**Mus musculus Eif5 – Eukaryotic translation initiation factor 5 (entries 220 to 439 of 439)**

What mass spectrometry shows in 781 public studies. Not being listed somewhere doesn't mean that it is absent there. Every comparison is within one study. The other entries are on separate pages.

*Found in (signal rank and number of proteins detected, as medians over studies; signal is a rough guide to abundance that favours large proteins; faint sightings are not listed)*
* subcutaneous adipose tissue: rank 1500 of 6200 (2 studies, 1300 to 1800)
* corpus callosum: rank 1400 of 5100 (2 studies)
* lung neutrophils: rank 1200 of 4000 (2 studies, 1100 to 1400)
* astrocytes: rank 1600 of 6800 (2 studies, 970 to 2300)
* gonadal white adipocytes: rank 1700 of 7600 (1 study)
* metaphase II oocytes: rank 800 of 1600 (1 study)
* soleus muscle: rank 1300 of 4500 (6 studies, 950 to 1600)
* subcutaneous white adipose tissue: rank 1600 of 6100 (3 studies, 710 to 1700)
* 3T3-L1 adipocytes: rank 1100 of 3000 (1 study)
* bone marrow-derived dendritic cells (Mus musculus with Murine coronavirus): rank 1000 of 2600 (1 study)
* brainstem: rank 1400 of 5000 (2 studies)
* epididymal white adipose tissue: rank 1400 of 4800 (5 studies, 840 to 2100)
* heart: rank 1300 of 3900 (29 studies, middle half 1000 to 1700)
* proximal colon: rank 1600 of 5900 (1 study)
* cultured microglia: rank 1700 of 7000 (1 study)
* intestinal crypts: rank 1300 of 3800 (2 studies, 320 to 2200)
* cecum: rank 1300 of 4200 (1 study)
* frontal cortex: rank 1500 of 5400 (2 studies, 1400 to 1700)
* cultured hippocampal neurons: rank 1400 of 4400 (1 study)
* hippocampus: rank 1400 of 4300 (41 studies, middle half 1200 to 1500)
* ventral tegmental area: rank 1200 of 3200 (1 study)
* kidney: rank 1500 of 5200 (23 studies, middle half 1300 to 1800)
* microglia: rank 1600 of 5600 (10 studies, middle half 1400 to 1800)
* cortical cultures: rank 1100 of 2700 (2 studies, 650 to 1500)
* tendon: rank 1300 of 3600 (1 study)
* liver endothelial cells: rank 1400 of 4100 (1 study)
* small intestine epithelium: rank 1400 of 4200 (2 studies)
* osteoclasts: rank 1300 of 3400 (1 study)
* striatum: rank 1600 of 5700 (7 studies, 590 to 1900)
* lymph node fibroblastic reticular cells: rank 1100 of 2800 (1 study)
* activated CD4+ T cells: rank 1500 of 4600 (2 studies, 1200 to 1800)
* C2C12 myotubes: rank 1300 of 3700 (4 studies, 890 to 2100)
* cortical cultures (Mus musculus with Human alphaherpesvirus 1): rank 1400 of 4100 (1 study)
* hippocampal CA pyramidal cell layer: rank 1400 of 3800 (1 study)
* spinal cord: rank 1300 of 3300 (5 studies, 1000 to 1500)
* Hoxb8-FL cells: rank 1100 of 2600 (1 study)
* colonic mucus: rank 880 of 1500 (1 study)
* splenic red pulp macrophages: rank 1800 of 6400 (1 study)
* RIL-175 cells: rank 1000 of 1900 (1 study)
* olfactory bulb: rank 1400 of 3600 (3 studies, 980 to 1700)
* hepatocellular carcinoma tumor: rank 760 of 1100 (1 study)
* intestinal epithelial cells: rank 2000 of 7300 (1 study)
* thoracic aorta: rank 2100 of 7900 (1 study)
* cortex: rank 1500 of 4200 (3 studies, 1100 to 1700)
* alveolar macrophages: rank 1500 of 4000 (1 study)
* tibialis anterior muscle: rank 1200 of 2400 (2 studies, 900 to 1400)
* right ventricle: rank 1700 of 4900 (3 studies, 1200 to 1900)
* cortical thymic epithelial cells: rank 1300 of 2900 (1 study)
* γδT17 cells: rank 1900 of 6100 (1 study)
* Y1 cells: rank 1400 of 3400 (1 study)
* Pfa1 embryonic fibroblasts: rank 1100 of 1900 (1 study)
* muscle-tendon junction: rank 1400 of 3400 (1 study)
* skin: rank 1300 of 2700 (3 studies, 880 to 1400)
* neural retina: rank 1900 of 6200 (2 studies, 1800 to 2000)
* quadriceps muscle: rank 1400 of 3100 (3 studies, 1300 to 2100)
* rectus femoris muscle: rank 1300 of 2700 (1 study)
* aorta: rank 1600 of 4000 (4 studies, 1200 to 2500)
* kidney abscess (Mus musculus with Staphylococcus aureus): rank 1100 of 2100 (1 study)
* C2C12 myoblasts: rank 1000 of 1700 (1 study)
* dentate gyrus granule cell layer: rank 1500 of 3700 (1 study)
* left ventricle: rank 1800 of 4900 (4 studies, 1200 to 2100)
* mixed forebrain culture: rank 1500 of 3300 (1 study)
* Pfa1 cells: rank 1600 of 4100 (1 study)
* peritoneal mast cells: rank 1800 of 4700 (1 study)
* gastrocnemius muscle: rank 1500 of 3400 (5 studies, 830 to 1500)
* forebrain: rank 1800 of 4700 (2 studies, 1000 to 2500)
* nucleus accumbens: rank 1100 of 1900 (3 studies, 880 to 1200)
* hippocampal slice culture: rank 1100 of 1700 (1 study)
* forepaw: rank 1500 of 3500 (1 study)
* prostate: rank 1500 of 3100 (2 studies)
* colon (Mus musculus with Citrobacter rodentium): rank 1900 of 4700 (1 study)
* retina: rank 1800 of 4500 (9 studies, middle half 1800 to 2000)
* saliva: rank 1400 of 2700 (1 study)
* kidney cortex: rank 1200 of 1800 (1 study)
* sperm: rank 1900 of 4600 (2 studies, 1800 to 2000)
* circle of Willis: rank 1800 of 4000 (1 study)
* synovial fluid: rank 1300 of 2000 (1 study)
* back skin: rank 1700 of 3600 (1 study)
* dentate gyrus: rank 1800 of 3800 (2 studies, 1300 to 2300)
* pulmonary artery smooth muscle cells: rank 1400 of 2200 (1 study)
* brain endothelial cells: rank 2000 of 4300 (5 studies, 1300 to 2400)
* cardiomyocytes: rank 2300 of 5800 (2 studies, 1500 to 3000)
* bone marrow inflammatory monocytes: rank 2500 of 6700 (1 study)
* abscess interface (Mus musculus with Staphylococcus aureus): rank 1400 of 2200 (1 study)
* RAW264.7 cells (Mus musculus with Streptococcus suis): rank 1600 of 2800 (1 study)
* cortical GFP-negative cells: rank 1900 of 3900 (2 studies, 1800 to 2000)
* glomerular endothelial cells: rank 2000 of 4000 (1 study)
* mesangial cells: rank 1900 of 3500 (1 study)
* medial prefrontal cortex: rank 1600 of 2400 (1 study)
* kidney tubules: rank 2500 of 6100 (2 studies, 2400 to 2700)
* liver-recruited macrophages: rank 2300 of 4600 (1 study)
* heart infarct border zone: rank 1800 of 2900 (1 study)
* Th17 cells: rank 2600 of 4600 (2 studies, 1100 to 4100)
* mammary xenograft tumor (Homo sapiens with Mus musculus): rank 4000 of 8100 (1 study)

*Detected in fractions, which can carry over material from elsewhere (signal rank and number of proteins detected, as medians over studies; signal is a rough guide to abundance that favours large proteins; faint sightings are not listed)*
* blood plasma, extracellular vesicles: rank 31 of 1500 (1 study)
* MH-S cells, extracellular vesicles: rank 220 of 4300 (1 study)
* liver, post-nuclear supernatant: rank 320 of 3800 (1 study)
* MC38 cells, culture medium: rank 220 of 1800 (1 study)
* embryonic fibroblasts, chromatin gradient fraction 5: rank 130 of 570 (1 study)
* small intestinal epithelial cells, cytosol: rank 440 of 4900 (1 study)
* bone marrow, cytoplasm: rank 540 of 7300 (1 study)
* embryonic stem cells, nuclear extract: rank 360 of 2700 (1 study)
* J774 macrophages, light membranes: rank 400 of 3100 (1 study)
* embryonic fibroblasts, culture medium: rank 230 of 1000 (1 study)
* C2C12 cells, cytoplasm: rank 680 of 6900 (1 study)
* heart left ventricle, soluble fraction: rank 610 of 5500 (1 study)
* cancer-associated fibroblasts, culture medium: rank 490 of 3400 (1 study)
* stem cells, chromatin: rank 570 of 4300 (1 study)
* iKras PDAC cells, RNA-bound proteins (OOPS interface): rank 470 of 2600 (1 study)
* embryonic stem cells, cytosol: rank 570 of 3300 (1 study)
* mesothelial cells, cytosol: rank 660 of 4200 (1 study)
* embryonic stem cells, nucleus: rank 780 of 5400 (2 studies, 490 to 1100)
* hepatic stellate cells, cytosol: rank 600 of 3100 (1 study)
* pancreas, soluble fraction: rank 710 of 4000 (1 study)
* embryonic fibroblasts, membranes: rank 690 of 3700 (1 study)
* embryonic fibroblasts, cytoplasm: rank 510 of 2000 (1 study)
* liver, cytoplasm: rank 980 of 6600 (1 study)
* 9091 pancreatic cancer cells, culture medium: rank 650 of 2700 (1 study)
* brain, synaptoneurosomes: rank 830 of 4300 (1 study)
* cortical neuron neurites, neurites: rank 880 of 4500 (1 study)
* brain microvessels, microvascular fragments: rank 1300 of 9100 (1 study)
* primary myoblasts, cytoplasm: rank 850 of 3800 (1 study)
* hippocampus, cytosol: rank 1200 of 7800 (1 study)
* cerebral cortex, cytosol: rank 1300 of 8200 (1 study)
* frontal cortex, synaptosomes: rank 770 of 3000 (1 study)
* liver, nuclear extract: rank 1200 of 6500 (1 study)
* bone marrow neutrophils, neutrophil extracellular traps: rank 1000 of 4600 (1 study)
* iKras PDAC cells, OOPS organic phase: rank 760 of 2600 (1 study)
* cortical neuron soma, soma: rank 1100 of 5800 (1 study)
* gastrocnemius muscle, soluble fraction: rank 1000 of 4300 (1 study)
* cerebral cortex, synaptoneurosomes: rank 1500 of 8600 (1 study)
* brown adipose tissue, mitochondria: rank 1100 of 4300 (1 study)
* small intestinal epithelial cells, membranes: rank 1400 of 6400 (1 study)
* T-cell blasts, T-cell immunological synaptosomes: rank 980 of 3300 (1 study)
* bone marrow neutrophils, neutrophil extracellular traps (Mus musculus with SFTS virus): rank 1200 of 4200 (1 study)
* kidney, nuclear extract: rank 1700 of 7200 (1 study)
* lung, nuclear extract: rank 1900 of 7400 (1 study)
* mesothelial cells, membranes: rank 1700 of 6000 (1 study)
* cerebral cortex, synaptosomes: rank 2000 of 8100 (1 study)
* bone marrow, membranes: rank 2000 of 8500 (1 study)
* hippocampus, synaptosomes: rank 2300 of 8100 (1 study)
* striatum, synaptosomes: rank 2300 of 7800 (1 study)

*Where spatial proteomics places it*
* cytosol: RAW264.7 cells

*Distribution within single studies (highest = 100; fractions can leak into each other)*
* liver 100, brain 64, kidney 57
* thymus 100, spleen 93, lung 37
* BV-2 cells 100, microglia 45, cultured microglia 32
* liver 100, small intestine 78, bone marrow 77, subcutaneous white adipose tissue 70, down to lung 39
* fractions of neural stem cells: cytosol 100, whole 55, nucleus 27
* fractions of 4T1 cells: large extracellular vesicles 100, small extracellular vesicles 85, 2800 g pellet 71, blebbisomes 66, down to motile vesicles 19

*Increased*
* Eif4a1 knockout vs wild type [splenic B cells from Cd23-cre mice activated for 24 h on CD40L-expressing feeder cells with IL-4]: 1.5-fold (n=3)
* angiotensin II infusion vs saline [aorta segments of adult male Apoe-/- mice]: 1.6-fold (n=48)
* angiotensin II infusion vs saline [aorta segments of adult male Ldlr-/- mice]: 2.3-fold (n=48)
* LPS + IL-4 stimulation vs naive [primary B cells from mouse lymph nodes, activated in culture]: 1.7-fold (n=3)
* activated vs naive [primary B cells from mouse lymph nodes]: 1.6-fold (n=3)
* anti-IgM + anti-CD40 + IL-4 (40 h) vs naive [B cells purified from lymph nodes of adult C57BL/6 mice]: 1.5-fold (n=3)
* 5 days after Trypanosoma brucei brucei infection vs before infection, in haptoglobin-knockout mice [blood plasma of haptoglobin-knockout mice]: 2.4-fold (n=4)
* 2iL to serum/LIF for 3 days vs 2iL [mouse E14Tg2a embryonic stem cells]: 1.6-fold (n=3)
* 2iL to serum/LIF for 7 days vs 2iL [mouse E14Tg2a embryonic stem cells]: 1.5-fold (n=3)
* Bud23 knockout (Mck-Cre) vs Cre-negative littermate control [hearts of 26-day-old Bud23 fl/fl mice]: 2.7-fold (n=3)
* Barth syndrome model vs wild type, both given solvent [heart tissue of mice]: 2.3-fold (n=3)
* Taz knockout vs wild type, both on regular chow [heart of mice fed regular chow or nicotinamide riboside chow]: 2.4-fold (n=6)
* LPS (24 h) vs untreated, in Kdm5b knockout cells [immortalized adult-derived mouse microglial (IMG) cells]: 1.6-fold (n=3)
* LPS (24 h) vs untreated, in MARCKS knockout cells [immortalized mouse macrophages with CRISPR MARCKS knockout]: 1.5-fold (n=3)
* DEN-induced tumor vs saline-treated liver [mitochondria isolated from liver of adult C3H/HeJ mice]: 6.1-fold (n=8)
* IL-4 and IL-33 vs untreated [cultured primary mouse mast cells]: 1.8-fold (n=4)
* valinomycin vs vehicle [mouse NIH-3T3 fibroblasts]: 1.9-fold (n=3)
* IFN-γ activation vs resting [phagosomes isolated from RAW264.7 mouse macrophages]: 3.2-fold (n=3)
* corneal abrasion (18 h) vs basal, in Pax6+/+ mice [tears of adult female mice]: 2.3-fold (n=5)

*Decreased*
* trametinib plus nintedanib (3 days) vs untreated [secreted proteins in concentrated culture supernatant of mouse 9091 pancreatic cancer cells]: 1.6-fold (n=3)
* trametinib plus nintedanib (7 days) vs untreated [secreted proteins in concentrated culture supernatant of mouse 9091 pancreatic cancer cells]: 2.1-fold (n=3)
* quizartinib (24 h) vs untreated [mouse Ba/F3 cells expressing FLT3-ITD with the insertion in the juxtamembrane domain]: 1.8-fold (n=4)
* adenine-induced chronic kidney disease vs control diet, both vehicle-treated [blood serum of adult male C57BL/6JCrl mice]: 1.6-fold (n=5)
* aged vs postnatal day 25 [brain of mice]: 3-fold (n=3)
* CYLD-deficient vs wild-type, day 3 of reprogramming [mouse embryonic fibroblasts and early iPSC colonies during reprogramming with Yamanaka factors]: 1.8-fold (n=3)
* CYLD-deficient vs wild-type, day 4 of reprogramming [mouse embryonic fibroblasts and early iPSC colonies during reprogramming with Yamanaka factors]: 2.1-fold (n=3)
* 2i + LIF medium vs serum + LIF medium [chromatin purified by SPACE from 46C mouse embryonic stem cells]: 1.8-fold (n=2)
* Elp3 knockout vs control, both DMSO [mouse EPP2 pancreatic cancer cells with doxycycline-induced Cas9]: 1.9-fold (n=5)
* Ctu1 knockout vs control, both with 50 nM rapamycin [mouse EPP2 pancreatic cancer cells with doxycycline-induced Cas9]: 1.7-fold (n=5)
* Elp3 knockout vs control, both with 50 nM rapamycin [mouse EPP2 pancreatic cancer cells with doxycycline-induced Cas9]: 2.4-fold (n=5)
* 72 h vs 0 h [mouse embryonic stem cell-derived gastruloids]: 1.6-fold (n=3)
* K6W-Ub transgenic vs wild type, at postnatal day 1 [whole lenses of postnatal day 1 C57BL/6J mice]: 1.4-fold (n=3)
* CGI-58 ASO vs control ASO, both on CDAHFD [liver of mice fed a choline-deficient, L-amino acid-defined, high-fat diet]: 2.1-fold (n=6)
* 32 °C vs 37 °C, both in 350 mOsm/l medium [quiescent primary lung fibroblasts from mice, grown to confluence in culture]: 1.4-fold (n=2)
* alectinib vs DMSO [mouse lung tumor-derived cells expressing Eml4-Alk variant 1]: 2.7-fold (n=4)
* lorlatinib vs DMSO [mouse lung tumor-derived cells expressing Eml4-Alk variant 3]: 2.1-fold (n=4)
* P0 vs E17 [neocortex lysate of CD-1 mice]: 1.8-fold (n=3)
* cycloheximide vs control [mouse NIH/3T3 fibroblasts]: 2.3-fold (n=4)
* activated (CD11a-positive) vs control (CD11a-negative) CD4+ T cells, in wild-type mice [flow-sorted splenic CD4+ T cells from Plasmodium chabaudi-infected mice at day 6 of infection]: 1.6-fold (n=3)
* human aromatase overexpression (AROM+) vs wild type [testis of 11-month-old male mice]: 1.5-fold (n=3)

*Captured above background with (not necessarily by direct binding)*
* astrocyte TurboID pull-down vs tdTomato control pull-down, both PBS-injected [streptavidin pull-downs of biotinylated proteins from cortex of adult mice with astrocyte-specific AAV expression]: 4-fold (n=3)
* astrocyte TurboID pull-down vs tdTomato control pull-down, both LPS-injected [streptavidin pull-downs of biotinylated proteins from cortex of adult mice with astrocyte-specific AAV expression]: 6.6-fold (n=3)
* CD5-OST pull-down vs wild-type control pull-down, not stimulated [Strep-Tactin pull-downs from short-term expanded primary CD4+ T cells of mice]: 4.4-fold (n=3)
* CD5-OST pull-down vs wild-type control pull-down, anti-CD3 and anti-CD4 stimulation for 30 s [Strep-Tactin pull-downs from short-term expanded primary CD4+ T cells of mice]: 2.7-fold (n=3)
* CD5-OST pull-down vs wild-type control pull-down, anti-CD3 and anti-CD4 stimulation for 300 s [Strep-Tactin pull-downs from short-term expanded primary CD4+ T cells of mice]: 4.9-fold (n=3)
* CD5-OST pull-down vs wild-type control pull-down, pervanadate for 300 s [Strep-Tactin pull-downs from short-term expanded primary CD4+ T cells of mice]: 4.5-fold (n=3)
* Advillin-Cre TurboID vs Cre-negative control, both given biotin water [streptavidin pull-downs from L3-L5 dorsal root ganglia of adult mice fed biotin water]: 5.8-fold (n=8)
* FLAG-Eif4a2 isoform 1 pull-down vs empty FLAG vector [anti-FLAG pull-downs from Eif4a2-knockout mouse embryonic stem cells]: 21-fold (n=3)

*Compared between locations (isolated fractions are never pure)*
* MoVes vs small EVs [extracellular vesicles from mouse 4T1 breast cancer cells]: 3.8-fold lower (n=3)
* MoVes vs large EVs [extracellular vesicles from mouse 4T1 breast cancer cells]: 5.8-fold lower (n=3)
* pericentric heterochromatin vs whole nuclei, brain [Mus musculus brain]: quantified only in brain nuclei (n=3)
* brain capillary fraction vs whole brain lysate [Mus musculus]: 3.9-fold lower (n=4)
* isolated brain endothelial cells vs full brain tissue [Mus musculus]: 1.9-fold lower (n=4)
* kidney vs liver, ZT4 [Mus musculus nuclear extract]: 1.6-fold lower (n=3)
* kidney vs liver, ZT7 [Mus musculus nuclear extract]: 1.7-fold lower (n=3)
* kidney vs liver, ZT10 [Mus musculus nuclear extract]: 2.6-fold lower (n=3)
* liver vs brain [Mus musculus]: 1.6-fold higher (n=2)
* lung vs liver, ZT7 [Mus musculus nuclear extract]: 2.1-fold lower (n=3)
* nucleus vs whole cell input [mouse neural stem cells]: 2.1-fold lower (n=4)
* nucleus vs cytosol [mouse neural stem cells]: 3.5-fold lower (n=4)
* sorted mast cells vs total peritoneal exudate cells [Mus musculus]: 1.9-fold lower (n=6)
* epithelial cell-enriched fraction vs whole jejunum tissue [Mus musculus]: 1.6-fold lower (n=9)
* exosomes vs parental cell lysate [Mus musculus T-cell blasts]: 1.5-fold lower (n=3)
* TIS vs parental cell lysate [Mus musculus T-cell blasts]: 2.5-fold lower (n=3)
* exosomes vs parental cell lysate [Mus musculus T-cell blasts]: 2.7-fold lower (n=3)

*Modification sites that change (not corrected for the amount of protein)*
* S227 phosphorylation (P59325): human ULK1 re-expression vs vector control, both starved in HBSS [ULK1/ULK2 double knockout mouse embryonic fibroblasts]: 2.2-fold higher (n=5)
* S227 phosphorylation (UID27258): 1 Gy X-rays vs unirradiated, 5 min after irradiation [mouse IB10 embryonic stem cells]: 1.7-fold higher (n=6)
* S387 and/or S388 phosphorylation (P59325): 450 mOsm/l medium vs 350 mOsm/l control, both at 37 °C [quiescent primary lung fibroblasts from mice, grown to confluence in culture]: 1.4-fold higher (n=2)
* S387 and/or S388 phosphorylation (P59325): 32 °C vs 37 °C, both in 350 mOsm/l medium [quiescent primary lung fibroblasts from mice, grown to confluence in culture]: 1.5-fold lower (n=2)
* Y403 phosphorylation (P59325): 450 mOsm/l medium vs 350 mOsm/l control, both at 37 °C [quiescent primary lung fibroblasts from mice, grown to confluence in culture]: 1.8-fold higher (n=2)